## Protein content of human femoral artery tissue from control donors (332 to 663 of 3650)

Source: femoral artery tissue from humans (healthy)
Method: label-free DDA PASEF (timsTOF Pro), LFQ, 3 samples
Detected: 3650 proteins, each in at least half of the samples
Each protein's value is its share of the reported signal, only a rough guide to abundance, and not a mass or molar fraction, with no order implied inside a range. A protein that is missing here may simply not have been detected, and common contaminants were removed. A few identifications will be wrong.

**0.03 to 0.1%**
Gene	Protein name
ABI3BP	Target of Nesh-SH3
ACTR2	Actin-related protein 2
ACTR3	Actin-related protein 3
AKR1A1	Aldo-keto reductase family 1 member A1
ALDH3A2	Aldehyde dehydrogenase family 3 member A2
AMOTL1	Angiomotin-like protein 1
APOL1	Apolipoprotein L1
ARF1/ARF3	ADP-ribosylation factor 1
ARHGAP1	Rho GTPase-activating protein 1
ARL6IP5	PRA1 family protein 3
ARPC1B	Actin-related protein 2/3 complex subunit 1B
ARPC3	Actin-related protein 2/3 complex subunit 3
ATP1A1	Sodium/potassium-transporting ATPase subunit alpha-1
ATP5F1A	ATP synthase F(1) complex subunit alpha, mitochondrial
AZGP1	Zinc-alpha-2-glycoprotein
BLVRB	Flavin reductase (NADPH)
C4B	Complement C4-B
C8A	Complement component C8 alpha chain
CA1	Carbonic anhydrase 1
CA3	Carbonic anhydrase 3
CANX	Calnexin
CAPN2	Calpain-2 catalytic subunit
CAPNS1	Calpain small subunit 1
CAPZA2	F-actin-capping protein subunit alpha-2
CDC42	Cell division control protein 42 homolog
CDC42BPB	Serine/threonine-protein kinase MRCK beta
CDH13	Cadherin-13
CFHR1	Complement factor H-related protein 1
CFL2	Cofilin-2
CLEC3B	Tetranectin
CLTC	Clathrin heavy chain 1
CNN2	Calponin-2
COL15A1	Collagen alpha-1(XV) chain
CPNE3	Copine-3
CRYZ	Quinone oxidoreductase
CTSB	Cathepsin B
CTSS	Cathepsin S
CUTA	Protein CutA
DDAH2	Putative hydrolase DDAH2
DHRS11	Dehydrogenase/reductase SDR family member 11
EDC4	Enhancer of mRNA-decapping protein 4
EEF2	Elongation factor 2
EHD3	EH domain-containing protein 3
EIF4A2	Eukaryotic initiation factor 4A-II
EIF5A/EIF5AL1/EIF5A2	Eukaryotic translation initiation factor 5A-1
EMILIN2	EMILIN-2
EPS15	Epidermal growth factor receptor substrate 15
EXOC1	Exocyst complex component 1
F13A1	Coagulation factor XIII A chain
F9	Coagulation factor IX
FHL5	Four and a half LIM domains protein 5
FKBP4	Peptidyl-prolyl cis-trans isomerase FKBP4
FTH1	Ferritin heavy chain
GDI1	Rab GDP dissociation inhibitor alpha
GDI2	Rab GDP dissociation inhibitor beta
GLO1	Lactoylglutathione lyase
GSTM2	Glutathione S-transferase Mu 2
GSTO1	Glutathione S-transferase omega-1
GSTT1	Glutathione S-transferase theta-1
HNRNPK	Heterogeneous nuclear ribonucleoprotein K
HSP90AA1	Heat shock protein HSP 90-alpha
HSP90B1	Endoplasmin
HSPB7	Heat shock protein beta-7
HTRA1	Serine protease HTRA1
IGFALS	Insulin-like growth factor-binding protein complex acid labile subunit
IGFBP7	Insulin-like growth factor-binding protein 7
IGKV1-8/IGKV1-9	Immunoglobulin kappa variable 1-8
IGKV3-15	Immunoglobulin kappa variable 3-15
IGKV3D-11/IGKV3-11	Immunoglobulin kappa variable 3D-11
IQGAP1	Ras GTPase-activating-like protein IQGAP1
ITGA1	Integrin alpha-1
ITIH4	Inter-alpha-trypsin inhibitor heavy chain H4
ITPR1	Inositol 1,4,5-trisphosphate-gated calcium channel ITPR1
ITPR3	Inositol 1,4,5-trisphosphate-gated calcium channel ITPR3
JCHAIN	Immunoglobulin J chain
LAMB2	Laminin subunit beta-2
LAMC1	Laminin subunit gamma-1
LARP1	La-related protein 1
LGALS3BP	Galectin-3-binding protein
LTBP2	Latent-transforming growth factor beta-binding protein 2
MAOB	Amine oxidase [flavin-containing] B
MAP3K20	Mitogen-activated protein kinase kinase kinase 20
MAP7D1	MAP7 domain-containing protein 1
MDH2	Malate dehydrogenase, mitochondrial
METAP2	Methionine aminopeptidase 2
MFAP2	Microfibrillar-associated protein 2
MFAP5	Microfibrillar-associated protein 5
MTMR2	Phosphatidylinositol-3,5-bisphosphate 3-phosphatase MTMR2
MTPN	Myotrophin
MYADM	Myeloid-associated differentiation marker
MYO1C	Unconventional myosin-Ic
NIBAN1	Protein Niban 1
NME2/NME2P1	Nucleoside diphosphate kinase B
NUTF2	Nuclear transport factor 2
PCBP1	Poly(rC)-binding protein 1
PCMT1	Protein-L-isoaspartate(D-aspartate) O-methyltransferase
PDLIM5	PDZ and LIM domain protein 5
PEA15	Astrocytic phosphoprotein PEA-15
PFKP	ATP-dependent 6-phosphofructokinase, platelet type
PFN2	Profilin-2
PHPT1	14 kDa phosphohistidine phosphatase
PLEC	Plectin
PLP2	Proteolipid protein 2
PLTP	Phospholipid transfer protein
PPA2	Inorganic pyrophosphatase 2, mitochondrial
PPIB	Peptidyl-prolyl cis-trans isomerase B
PPP1CB	Serine/threonine-protein phosphatase PP1-beta catalytic subunit
PPP1R14A	Protein phosphatase 1 regulatory subunit 14A
PRKDC	DNA-dependent protein kinase catalytic subunit
RAB11B/RAB11A	Ras-related protein Rab-11B
RAB5C	Ras-related protein Rab-5C
RAB6A	Ras-related protein Rab-6A
RAN	GTP-binding nuclear protein Ran
RAP1A	Ras-related protein Rap-1A
RBP4	Retinol-binding protein 4
RNH1	Ribonuclease inhibitor
S100A8	Protein S100-A8
S100A9	Protein S100-A9
SELENBP1	Methanethiol oxidase
SEPTIN11	Septin-11
SEPTIN2	Septin-2
SEPTIN7	Septin-7
SERPINF2	Alpha-2-antiplasmin
SH3BGRL3	SH3 domain-binding glutamic acid-rich-like protein 3
SIGLEC1	Sialoadhesin
SKIC3	Superkiller complex protein 3
SLC25A3	Solute carrier family 25 member 3
SQOR	Sulfide:quinone oxidoreductase, mitochondrial
ST13/ST13P4/ST13P5	Hsc70-interacting protein
STIP1	Stress-induced-phosphoprotein 1
STOM	Stomatin
STT3A	Dolichyl-diphosphooligosaccharide--protein glycosyltransferase subunit STT3A
SUSD2	Sushi domain-containing protein 2
SYNM	Synemin
TINAGL1	Tubulointerstitial nephritis antigen-like
TMEM109	Voltage-gated monoatomic cation channel TMEM109
TNXB	Tenascin-X
TPD52L2	Tumor protein D54
TPSAB1/TPSB2	Tryptase alpha/beta-1
TUBB6	Tubulin beta-6 chain
UBE2N/UBE2NL	Ubiquitin-conjugating enzyme E2 N
UBE2V1/UBE2V2	Ubiquitin-conjugating enzyme E2 variant 1
VCP	Transitional endoplasmic reticulum ATPase
VDAC2	Non-selective voltage-gated ion channel VDAC2
VPS51	Vacuolar protein sorting-associated protein 51 homolog
YWHAB	14-3-3 protein beta/alpha
YWHAH	14-3-3 protein eta

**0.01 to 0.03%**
Gene	Protein name
ACTR1A	Alpha-centractin
AGT	Angiotensinogen
AK1	Adenylate kinase isoenzyme 1
AKR1B1	Aldo-keto reductase family 1 member B1
AKR7A2	Aflatoxin B1 aldehyde reductase member 2
ALDH2	Aldehyde dehydrogenase, mitochondrial
ALDH9A1	4-trimethylaminobutyraldehyde dehydrogenase
ANG	Angiogenin
ANXA7	Annexin A7
APOA4	Apolipoprotein A-IV
APOM	Apolipoprotein M
APP	Amyloid-beta precursor protein
ARF5	ADP-ribosylation factor 5
ARHGDIB	Rho GDP-dissociation inhibitor 2
ARPC5	Actin-related protein 2/3 complex subunit 5
ARSB	Arylsulfatase B
ASPN	Asporin
ATL3	Atlastin-3
ATP5F1D	ATP synthase F(1) complex subunit delta, mitochondrial
ATP5PO	ATP synthase peripheral stalk subunit OSCP, mitochondrial
B2M	Beta-2-microglobulin
BCAM	Basal cell adhesion molecule
C5	Complement C5
C8B	Complement component C8 beta chain
C8G	Complement component C8 gamma chain
CAP2	Adenylyl cyclase-associated protein 2
CAPG	Macrophage-capping protein
CAPN1	Calpain-1 catalytic subunit
CAPZB	F-actin-capping protein subunit beta
CCT8	T-complex protein 1 subunit theta
CD151	CD151 antigen
CDC5L	Cell division cycle 5-like protein
CFD	Complement factor D
COL5A1	Collagen alpha-1(V) chain
COPS6	COP9 signalosome complex subunit 6
CORO1B	Coronin-1B
COTL1	Coactosin-like protein
CTSZ	Cathepsin Z
CTTN	Src substrate cortactin
DAG1	Dystroglycan 1
DBNL	Drebrin-like protein
DCTN2	Dynactin subunit 2
DCTN3	Dynactin subunit 3
DDOST	Dolichyl-diphosphooligosaccharide--protein glycosyltransferase 48 kDa subunit
DDT/DDTL	D-dopachrome decarboxylase
DDX1	ATP-dependent RNA helicase DDX1
DDX39B	Spliceosome RNA helicase DDX39B
DEFA3/DEFA1	Neutrophil defensin 3
DHX30	ATP-dependent RNA helicase DHX30
DLST	Dihydrolipoyllysine-residue succinyltransferase component of 2-oxoglutarate dehydrogenase complex, mitochondrial
DNAH7	Dynein axonemal heavy chain 7
DPT	Dermatopontin
DUT	Deoxyuridine 5'-triphosphate nucleotidohydrolase, mitochondrial
DYNC1H1	Cytoplasmic dynein 1 heavy chain 1
EEA1	Early endosome antigen 1
EEF1D	Elongation factor 1-delta
EFEMP2	EGF-containing fibulin-like extracellular matrix protein 2
EMILIN1	EMILIN-1
EML2	Echinoderm microtubule-associated protein-like 2
ENO2	Gamma-enolase
FCGBP	IgGFc-binding protein
FHL2	Four and a half LIM domains protein 2
FLII	Protein flightless-1 homolog
FLOT2	Flotillin-2
FMOD	Fibromodulin
GANAB	Neutral alpha-glucosidase AB
GLUD1/GLUD2	Glutamate dehydrogenase 1, mitochondrial
GNAS	Guanine nucleotide-binding protein G(s) subunit alpha isoforms XLas
GNB2	Guanine nucleotide-binding protein G(I)/G(S)/G(T) subunit beta-2
GRHPR	Glyoxylate reductase/hydroxypyruvate reductase
GSTM3	Glutathione S-transferase Mu 3
GYG1	Glycogenin-1
H1-4/H1-3	Histone H1.4
HADH	Hydroxyacyl-coenzyme A dehydrogenase, mitochondrial
HADHA	Trifunctional enzyme subunit alpha, mitochondrial
HADHB	Trifunctional enzyme subunit beta, mitochondrial
HLA-A	HLA class I histocompatibility antigen, A alpha chain
HNRNPA1/HNRNPA1L2	Heterogeneous nuclear ribonucleoprotein A1
HNRNPA3	Heterogeneous nuclear ribonucleoprotein A3
HNRNPC/HNRNPCL4/HNRNPCL1/…	Heterogeneous nuclear ribonucleoproteins C1/C2
HNRNPD	Heterogeneous nuclear ribonucleoprotein D0
HNRNPDL	Heterogeneous nuclear ribonucleoprotein D-like
HNRNPM	Heterogeneous nuclear ribonucleoprotein M
HNRNPU	Heterogeneous nuclear ribonucleoprotein U
HRG	Histidine-rich glycoprotein
HSPA2	Heat shock-related 70 kDa protein 2
HSPD1	60 kDa heat shock protein, mitochondrial
HSPE1	10 kDa heat shock protein, mitochondrial
IDH1	Isocitrate dehydrogenase [NADP] cytoplasmic
IGHV3-43D/IGHV3-9	Immunoglobulin heavy variable 3-43D
IGHV3-72	Immunoglobulin heavy variable 3-72
IGHV5-51	Immunoglobulin heavy variable 5-51
IGKV1-33/IGKV1D-33	Immunoglobulin kappa variable 1-33
IGKV1-5	Immunoglobulin kappa variable 1-5
IGKV1D-39/IGKV1-39	Immunoglobulin kappa variable 1D-39
IGLV1-47/IGLV1-44	Immunoglobulin lambda variable 1-47
ITGA5	Integrin alpha-5
ITGA6	Integrin alpha-6
KANK2	KN motif and ankyrin repeat domain-containing protein 2
KRT8	Keratin, type II cytoskeletal 8
LDB3	LIM domain-binding protein 3
LGALS3	Galectin-3
LIMS1	LIM and senescent cell antigen-like-containing domain protein 1
LRG1	Leucine-rich alpha-2-glycoprotein
LTBP1	Latent-transforming growth factor beta-binding protein 1
MAP1B	Microtubule-associated protein 1B
MAP2	Microtubule-associated protein 2
MAP4	Microtubule-associated protein 4
MAPRE1	Microtubule-associated protein RP/EB family member 1
MPZ	Myelin protein P0
MRGPRF	Mas-related G-protein coupled receptor member F
MT-CO2	Cytochrome c oxidase subunit 2
MTHFD1	C-1-tetrahydrofolate synthase, cytoplasmic
MVP	Major vault protein
MXRA7	Matrix-remodeling-associated protein 7
MYL1	Myosin light chain 1/3, skeletal muscle isoform
MYOF	Myoferlin
NAA50	N-alpha-acetyltransferase 50
NDRG1	Protein NDRG1
NEXN	Nexilin
NIT1	Deaminated glutathione amidase
NNMT	Nicotinamide N-methyltransferase
NONO	Non-POU domain-containing octamer-binding protein
NPM1	Nucleophosmin
NT5DC1	5'-nucleotidase domain-containing protein 1
PCOLCE	Procollagen C-endopeptidase enhancer 1
PCYOX1	Prenylcysteine oxidase 1
PDIA4	Protein disulfide-isomerase A4
PDIA6	Protein disulfide-isomerase A6
PDLIM2	PDZ and LIM domain protein 2
PDLIM4	PDZ and LIM domain protein 4
PFKL	ATP-dependent 6-phosphofructokinase, liver type
PFKM	ATP-dependent 6-phosphofructokinase, muscle type
PGM1	Phosphoglucomutase-1
PGRMC1	Membrane-associated progesterone receptor component 1
PHGDH	D-3-phosphoglycerate dehydrogenase
PPP2R1A	Serine/threonine-protein phosphatase 2A 65 kDa regulatory subunit A alpha isoform
PRDX3	Thioredoxin-dependent peroxide reductase, mitochondrial
PRKACB	cAMP-dependent protein kinase catalytic subunit beta
PRKAR1A	cAMP-dependent protein kinase type I-alpha regulatory subunit
PRKG1	cGMP-dependent protein kinase 1
PTGES3	Prostaglandin E synthase 3
PTGIS	Prostacyclin synthase
RAB1A	Ras-related protein Rab-1A
RAB2A	Ras-related protein Rab-2A
RAB7A	Ras-related protein Rab-7a
RACK1	Small ribosomal subunit protein RACK1
RPL30	Large ribosomal subunit protein eL30
RPLP0/RPLP0P6	Large ribosomal subunit protein uL10
RPLP1	Large ribosomal subunit protein P1
RPLP2	Large ribosomal subunit protein P2
RPN1	Dolichyl-diphosphooligosaccharide--protein glycosyltransferase subunit 1
RPS12	Small ribosomal subunit protein eS12
RPS16	Small ribosomal subunit protein uS9
RPS3	Small ribosomal subunit protein uS3
RPSA	Small ribosomal subunit protein uS2
SACM1L	Phosphatidylinositol-3-phosphatase SAC1
SEC24C	Protein transport protein Sec24C
SEPTIN9	Septin-9
SERPINB6	Serpin B6
SERPINH1	Serpin H1
SFPQ	Splicing factor, proline- and glutamine-rich
SLC25A4	ADP/ATP translocase 1
SLMAP	Sarcolemmal membrane-associated protein
SMC1A	Structural maintenance of chromosomes protein 1A
SPTAN1	Spectrin alpha chain, non-erythrocytic 1
SPTBN1	Spectrin beta chain, non-erythrocytic 1
SRI	Sorcin
SRSF7	Serine/arginine-rich splicing factor 7
SYMPK	Symplekin
SYNE2	Nesprin-2
TALDO1	Transaldolase
THBS2	Thrombospondin-2
THBS3	Thrombospondin-3
THY1	Thy-1 membrane glycoprotein
TPP1	Tripeptidyl-peptidase 1
TPT1	Translationally-controlled tumor protein
TSN	Translin
TUBA4A	Tubulin alpha-4A chain
UBE2L3/UBE2L5	Ubiquitin-conjugating enzyme E2 L3
UCHL1	Ubiquitin carboxyl-terminal hydrolase isozyme L1
UGP2	UTP--glucose-1-phosphate uridylyltransferase
USP47	Ubiquitin carboxyl-terminal hydrolase 47
VAMP3	Vesicle-associated membrane protein 3
YARS1	Tyrosine--tRNA ligase, cytoplasmic